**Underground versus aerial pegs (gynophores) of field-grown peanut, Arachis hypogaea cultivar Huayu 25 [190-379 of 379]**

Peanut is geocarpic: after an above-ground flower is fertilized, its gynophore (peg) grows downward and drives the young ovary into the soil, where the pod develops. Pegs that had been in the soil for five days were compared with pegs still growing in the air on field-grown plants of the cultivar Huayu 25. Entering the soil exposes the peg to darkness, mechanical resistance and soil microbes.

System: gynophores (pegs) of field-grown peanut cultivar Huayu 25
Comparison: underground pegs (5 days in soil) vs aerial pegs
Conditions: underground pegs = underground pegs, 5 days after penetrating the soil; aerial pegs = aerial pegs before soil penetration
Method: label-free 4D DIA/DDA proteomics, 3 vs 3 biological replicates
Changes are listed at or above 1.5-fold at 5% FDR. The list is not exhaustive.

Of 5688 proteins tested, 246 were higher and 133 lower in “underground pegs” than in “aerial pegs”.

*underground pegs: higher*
gene	protein_name	fold_change	q
Ahy_B10g101298	UDP-glycosyltransferase 91H11(predicted)	2.2x	0.0005
Ahy_A09g044307	CMP/dCMP-type deaminase domain-containing protein	2.2x	0.002
Ahy_B01g056129	Cytochrome b561 and DOMON domain-containing protein	2.2x	0.02
Ahy_A03g012052	RNA-binding protein 39(predicted)	2.1x	0.03
Ahy_B06g079795	Glutamate-1-semialdehyde 2,1-aminomutase	2.1x	0.03
Ahy_A03g011431	probable phosphoinositide phosphatase SAC9(predicted)	2.1x	0.03
Ahy_B06g084291	Short-chain type dehydrogenase(predicted)	2.1x	0.01
Ahy_B02g057912	Glycosyltransferase	2.1x	0.02
Ahy_A05g024873	Cellulose synthase-like protein D3 (Fragment)(predicted)	2.1x	0.004
Ahy_A07g032313	microsomal glutathione S-transferase 3(predicted)	2.1x	0.04
Ahy_A01g001543	Peroxidase	2.1x	0.002
Ahy_B09g095495	PKS_ER domain-containing protein	2.1x	0.002
Ahy_A10g048712	Peroxidase	2.1x	0.0001
Ahy_A02g009890	Protein P21-like(predicted)	2.1x	0.009
Ahy_B08g094049	Kiwellin(predicted)	2.1x	0.01
Ahy_B06g080843	Mannan endo-1,4-beta-mannosidase	2.1x	0.03
Ahy_A10g047304	Endo-1,3(4)-beta-glucanase	2.1x	0.002
Ahy_A04g018112	Pectate_lyase_3 domain-containing protein(predicted)	2x	0.003
Ahy_B09g098991	Lectin	2x	0.02
Ahy_A05g025042	Pectinesterase	2x	0.0001
Ahy_B03g062769	Putative nucleoredoxin 1(predicted)	2x	0.007
Ahy_B06g084857	Aa_trans domain-containing protein	2x	0.002
Ahy_B04g070188	Bet_v_1 domain-containing protein	2x	0.0005
Ahy_Scaffold1g107451	Phosphoenolpyruvate carboxykinase (ATP)	2x	0.01
CHI-II	Chalcone-flavonone isomerase family protein	2x	0.0004
Ahy_A03g010959	Tyrosinase_Cu-bd domain-containing protein(predicted)	2x	0.0001
Ahy_B03g063380	YTH domain-containing protein	2x	0.0006
Ahy_A01g001048	3-oxo-delta(4,5)-steroid 5-beta-reductase-like protein(predicted)	2x	0.002
Ahy_A09g042906	Glutathione reductase	2x	0.0002
Ahy_A06g027807	ABC transporter-like(predicted)	2x	0.0004
Ahy_A07g037378	Alba domain-containing protein	2x	0.001
Ahy_A04g019902	LRRNT_2 domain-containing protein	2x	0.006
Ahy_A03g010482	LRRNT_2 domain-containing protein	1.9x	0.02
Ahy_Scaffold1g107361	NmrA domain-containing protein	1.9x	0.02
Ahy_B05g077978	Glutathione S-transferase GST 5(predicted)	1.9x	0.001
Ahy_B03g068718	Amine oxidase	1.9x	0.003
Ahy_A03g012201	Chromosome condensation regulator RCC1 repeat protein(predicted)	1.9x	0.007
Ahy_B08g092718	DUF3700 domain-containing protein	1.9x	0.002
Ahy_B05g074259	Kunitz-type trypsin inhibitor-like 2 protein (Fragment)(predicted)	1.9x	6e-05
Ahy_B09g098671	Bark agglutinin	1.9x	0.006
Ahy_A03g016856	FAS1 domain-containing protein(predicted)	1.9x	0.002
Ahy_B07g088139	Bet_v_1 domain-containing protein	1.9x	6e-05
Ahy_B03g063364	GTP cyclohydrolase II	1.9x	0.001
Ahy_A03g013728	Tau class glutathione S-transferase(predicted)	1.9x	0.0004
Ahy_A02g009904	Putative sulfate-transporting ATPase(predicted)	1.9x	0.0007
Ahy_B04g073385	Glycosyltransferase	1.9x	0.0004
Ahy_B05g077196	Glycosyltransferase	1.8x	0.0004
Ahy_B01g051872	Beta-glucosidase	1.8x	0.006
Ahy_A03g014722	Putative glutathione S-transferase parC(predicted)	1.8x	0.003
Ahy_A03g014003	Pectate lyase	1.8x	0.01
Ahy_B03g062142	LRRNT_2 domain-containing protein	1.8x	0.0008
Ahy_A10g050581	ATP-dependent (S)-NAD(P)H-hydrate dehydratase	1.8x	0.03
Ahy_B07g086463	RNA helicase	1.8x	0.009
Ahy_B06g086045	TF-B3 domain-containing protein	1.8x	0.03
Ahy_B04g069047	AAI domain-containing protein	1.8x	0.03
Ahy_A08g040292	Protein kinase domain-containing protein	1.8x	0.04
Ahy_A09g042628	Conserved oligomeric Golgi complex subunit 1	1.8x	0.03
Ahy_A09g041660	Abscisic acid stress ripening-related protein(predicted)	1.8x	0.03
Ahy_A02g006381	Pectinesterase	1.8x	0.006
Ahy_A04g017757	UDPGT domain-containing protein	1.8x	0.0005
Ahy_A08g038528	Peptidase A1 domain-containing protein	1.8x	0.0001
Ahy_B01g052614	AB hydrolase-1 domain-containing protein	1.7x	0.03
Ahy_A06g027835	CLIP-associated protein(predicted)	1.7x	0.01
Ahy_B09g096839	Protein kinase domain-containing protein	1.7x	0.02
Ahy_A05g024607	Thaumatin(predicted)	1.7x	0.006
Ahy_A10g051296	Lactamase_B domain-containing protein	1.7x	0.03
Ahy_A07g032649	Putative O-methyltransferase 3 isoform A(predicted)	1.7x	0.02
Ahy_B10g100800	PB1 domain-containing protein	1.7x	0.005
Ahy_A03g011098	Putative nucleoredoxin 1(predicted)	1.7x	0.009
Ahy_B01g055073	Ribulose bisphosphate carboxylase small chain	1.7x	0.002
Ahy_B04g069825	Peroxidase	1.7x	0.002
Ahy_B07g088739	AAI domain-containing protein	1.7x	0.001
Ahy_A07g031750	Bet_v_1 domain-containing protein	1.7x	0.003
Ahy_B06g080309	(1->3)-beta-glucan endohydrolase	1.7x	0.0003
Ahy_A07g033108	subtilisin-like protease SBT1.7(predicted)	1.7x	0.02
Ahy_A07g037063	Fe2OG dioxygenase domain-containing protein	1.7x	0.007
Ahy_B06g084284	YTH domain-containing protein	1.7x	0.03
Ahy_B07g087267	Peroxidase	1.7x	0.0006
Ahy_B06g081989	Arf-GAP domain-containing protein	1.7x	0.006
Ahy_A08g040298	PUM-HD domain-containing protein	1.7x	0.003
Ahy_B03g063750	Ultraviolet-B receptor UVR8 isoform B(predicted)	1.7x	0.0006
Ahy_B10g101179	ALOG domain-containing protein	1.7x	0.02
Ahy_A10g050566	Urease	1.7x	0.02
Ahy_A04g017536	UDP-glycosyltransferase 83A1 isoform A(predicted)	1.7x	0.02
Ahy_A04g018031	Protein METHYLENE BLUE SENSITIVITY 1(predicted)	1.7x	0.01
Ahy_B09g098559	Acyl-CoA-binding domain-containing protein	1.7x	0.0005
Ahy_B06g084678	major pollen allergen Ole e 1(predicted)	1.7x	0.04
Ahy_B07g088575	leucine-rich repeat extensin-like protein 5(predicted)	1.6x	0.008
Ahy_A10g047812	Pantothenate kinase 2	1.6x	0.04
Ahy_B06g083887	5'-phosphoribosylglycinamide transformylase	1.6x	0.01
Ahy_B07g088270	Fe2OG dioxygenase domain-containing protein	1.6x	0.006
Ahy_A04g019607	Delta-1-pyrroline-5-carboxylate synthase	1.6x	0.04
Ahy_B04g072148	Diacylglycerol O-acyltransferase	1.6x	0.004
Ahy_B06g083190	ABC transporter G family member 39 isoform X2(predicted)	1.6x	0.03
KASIII-1	Beta-ketoacyl-ACP synthase III-1	1.6x	0.02
Ahy_A05g023619	Kunitz trypsin inhibitor 4(predicted)	1.6x	0.0004
Ahy_A03g010568	Ubiquinol oxidase	1.6x	0.003
Ahy_B08g090713	Protein kinase domain-containing protein	1.6x	0.03
Ahy_B03g062761	Carbonic anhydrase	1.6x	0.0007
Ahy_B03g061937	Glutamine amidotransferase type-1 domain-containing protein	1.6x	0.02
Ahy_A02g005963	Glutathione transferase	1.6x	0.03
Ahy_A01g000871	Amine oxidase	1.6x	0.0003
Ahy_B03g068852	Peptidyl-prolyl cis-trans isomerase	1.6x	0.007
Ahy_B08g089303	ABC transporter domain-containing protein	1.6x	0.04
Ahy_B03g067719	L-ascorbate oxidase isogeny(predicted)	1.6x	0.02
Ahy_A02g005467	1,2-dihydroxy-3-keto-5-methylthiopentene dioxygenase	1.6x	0.006
Ahy_B05g076149	CULLIN_2 domain-containing protein	1.6x	0.01
Ahy_A09g041438	Lectin_legB domain-containing protein	1.6x	0.0003
Ahy_B06g079895	H15 domain-containing protein	1.6x	0.01
Ahy_A08g040720	Dynamin GTPase	1.6x	0.003
Ahy_A07g031098	Putative galactinol--sucrose galactosyltransferase 1(predicted)	1.6x	0.004
Ahy_B02g057955	DnaJ protein isogeny(predicted)	1.6x	0.05
Ahy_B05g074596	Phospholipase A2 isogeny 3(predicted)	1.6x	0.03
Ahy_Scaffold5g107800	Aldehyde dehydrogenase(predicted)	1.6x	0.007
Ahy_A07g033333	Phosphoenolpyruvate carboxykinase (ATP)	1.6x	0.0007
Ahy_A01g000555	ABC transporter B family member 11 isoform B (Fragment)(predicted)	1.6x	0.005
Ahy_A07g032342	Putative acyl-activating enzyme 5, peroxisomal(predicted)	1.6x	0.005
Ahy_A07g031422	PH domain-containing protein	1.6x	0.008
Ahy_B10g100341	Serine/threonine-protein phosphatase	1.6x	0.02
Ahy_A09g045558	OBG-type G domain-containing protein(predicted)	1.6x	0.004
Ahy_A07g033729	Aldehyde dehydrogenase	1.6x	0.0008
Ahy_A02g005706	t-SNARE coiled-coil homology domain-containing protein	1.6x	0.01
Ahy_A09g042844	Nuclear pore complex protein NUP1 (Fragment)(predicted)	1.5x	0.02
Ahy_B09g094992	ABC transporter G family member	1.5x	0.01
Ahy_B01g055069	WD_REPEATS_REGION domain-containing protein	1.5x	0.02
Ahy_A09g042848	Ubiquitinyl hydrolase 1	1.5x	0.02
Ahy_B05g074405	Eukaryotic translation initiation factor 3 subunit J	1.5x	0.05
Ahy_B10g104623	Phytocyanin domain-containing protein	1.5x	0.01
Ahy_B10g101226	GTP cyclohydrolase II	1.5x	0.04
Ahy_B09g095444	Non-specific phospholipase	1.5x	0.02
Ahy_A08g038631	Phosphoenolpyruvate carboxykinase (ATP)	1.5x	0.02
accA2	Acetyl-CoA carboxytransferase	1.5x	0.04
Ahy_B06g079809	FYVE-type domain-containing protein	1.5x	0.02
Ahy_A02g005431	Methionine aminopeptidase	1.5x	0.02
Ahy_A10g049586	Eukaryotic translation initiation factor 2A	1.5x	0.02
Ahy_A01g000564	CMP/dCMP-type deaminase domain-containing protein	1.5x	0.02
Ahy_A04g020871	Peroxidase	1.5x	0.0005
Ahy_B08g090008	Putative peroxygenase 5(predicted)	1.5x	0.02
Ahy_B10g105284	bystin(predicted)	1.5x	0.03
Ahy_A01g000944	CULLIN_2 domain-containing protein	1.5x	0.003
Ahy_B03g063484	Protein HEAT INTOLERANT 4 isoform A(predicted)	1.5x	0.04
Ahy_Scaffold6g108207	Bet_v_1 domain-containing protein	1.5x	0.02
Ahy_B09g098232	Acid phosphatase	1.5x	0.02
Ahy_B06g080174	LRRNT_2 domain-containing protein	1.5x	0.0006
Ahy_A04g021157	Fe2OG dioxygenase domain-containing protein	1.5x	0.003

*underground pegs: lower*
gene	description	fold_change	q
Ahy_A09g045912	NAD(P)-bd_dom domain-containing protein(predicted)	1.6x	0.01
Ahy_B08g093550	O-methyltransferase(predicted)	1.6x	0.0001
Ahy_A01g000908	1-deoxy-D-xylulose-5-phosphate synthase	1.6x	0.02
Ahy_A03g014747	heme-binding protein 2(predicted)	1.6x	0.0004
Ahy_A04g019931	Carboxypeptidase(predicted)	1.6x	0.01
Ahy_B03g067612	Chalcone synthase (Fragment)(predicted)	1.6x	0.0003
Ahy_B09g100193	O-fucosyltransferase family protein	1.6x	0.02
Ahy_B04g071223	patellin-6(predicted)	1.6x	0.04
Ahy_A08g039303	Protein disulfide-isomerase	1.6x	0.002
Ahy_B09g097409	ABC transporter domain-containing protein	1.6x	0.03
Ahy_A05g022678	Aldo/keto reductase(predicted)	1.6x	0.0003
Ahy_A10g048463	Methyltransf_2 domain-containing protein(predicted)	1.6x	0.03
Ahy_A05g025796	Photosystem II D2 protein(predicted)	1.6x	0.03
Ahy_B07g088131	Bet_v_1 domain-containing protein(predicted)	1.6x	0.01
Ahy_A01g003122	Methyltransferase	1.6x	0.04
Ahy_B08g092482	Ras domain-containing protein(predicted)	1.6x	0.03
Ahy_A03g015913	Beta-fructofuranosidase	1.6x	0.01
Ahy_A04g020647	Alpha-glucosidase isoform C(predicted)	1.6x	0.0005
Ahy_B03g062664	Glutathione S-transferase U17 (Fragment)(predicted)	1.6x	0.0009
Ahy_A03g011528	SHSP domain-containing protein	1.6x	0.04
Ahy_B06g079790	Thioredoxin domain-containing protein	1.6x	0.004
Ahy_B05g078749	Chalcone synthase(predicted)	1.6x	0.0007
Ahy_B02g060883	Glutathione S-transferase, amino-terminal domain protein(predicted)	1.6x	0.01
Ahy_B10g105922	Lactase-phlorizin hydrolase(predicted)	1.6x	0.0006
Ahy_A03g010398	Aspartate carbamoyltransferase	1.6x	0.0006
Ahy_B03g068011	PKS_ER domain-containing protein	1.6x	0.0004
Ahy_B05g074976	Peptidase A1 domain-containing protein	1.6x	0.0006
Ahy_A09g041797	3-ketoacyl-CoA synthase	1.6x	0.03
Ahy_A04g019610	LRRcap domain-containing protein	1.6x	0.003
Ahy_A08g039499	AB hydrolase-1 domain-containing protein	1.6x	0.03
Ahy_Scaffold1g106620	Fe2OG dioxygenase domain-containing protein	1.6x	0.0003
Ahy_B08g094091	Protein disulfide-isomerase	1.5x	0.0003
Ahy_A03g011402	Methyltransferase	1.5x	0.03
Ahy_A03g014132	Xyloglucan endotransglucosylase/hydrolase	1.5x	0.003
Ahy_B01g051712	Epimerase domain-containing protein	1.5x	0.0003
Ahy_A10g051335	alpha-1,2-Mannosidase	1.5x	0.03
Ahy_B04g069733	Endoglucanase	1.5x	0.04
Ahy_A08g040418	Bet_v_1 domain-containing protein	1.5x	0.04
Chi	Chalcone-flavonone isomerase family protein	1.5x	0.0004
Ahy_A05g021942	Putative acetyltransferase At3g50280 family(predicted)	1.5x	0.03
Ahy_A09g044942	Plant/F25P12-18 protein(predicted)	1.5x	0.002
Ahy_A09g045933	Alcohol dehydrogenase-like 7(predicted)	1.5x	0.01
Ahy_A06g030629	Alpha/Beta hydrolase fold(predicted)	1.5x	0.02
Ahy_B10g106153	Tubulin alpha chain	1.5x	0.03
Ahy_A01g003995	Fe2OG dioxygenase domain-containing protein	1.5x	0.0008